Rattus norvegicus Protein Sepn1 (Sepn1)

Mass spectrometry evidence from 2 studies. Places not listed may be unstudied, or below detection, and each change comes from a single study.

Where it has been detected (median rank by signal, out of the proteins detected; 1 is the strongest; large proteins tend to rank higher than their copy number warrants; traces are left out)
• cardiomyocytes	rank 3500 of 5500 (1 study)

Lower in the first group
• 1 day of differentiation vs undifferentiated myoblasts — membrane-enriched fraction of rat L6 myoblast cell line differentiated into myotubes — 1.6-fold (n=3)
• 3 days of differentiation vs undifferentiated myoblasts — membrane-enriched fraction of rat L6 myoblast cell line differentiated into myotubes — 3.5-fold (n=3)
• 7-day myotubes vs undifferentiated myoblasts — membrane-enriched fraction of rat L6 myoblast cell line differentiated into myotubes — 6.9-fold (n=3)